Title: ATP synthase subunit b', chloroplastic (LOC100817028) in Glycine max [A0A0R0JKU3]

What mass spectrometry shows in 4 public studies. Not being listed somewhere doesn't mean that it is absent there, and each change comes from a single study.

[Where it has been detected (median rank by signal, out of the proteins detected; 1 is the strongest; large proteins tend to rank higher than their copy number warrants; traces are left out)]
• leaf  rank 360 of 1900 (3 studies, 140 to 950)
• leaf (Glycine max with Tetranychus urticae)  rank 340 of 840 (1 study)
• root  rank 3400 of 5500 (1 study)

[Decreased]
• Tetranychus urticae infestation (21 days) vs not infested — leaves of soybean plants (Glycine max) — 2.5× (n=3)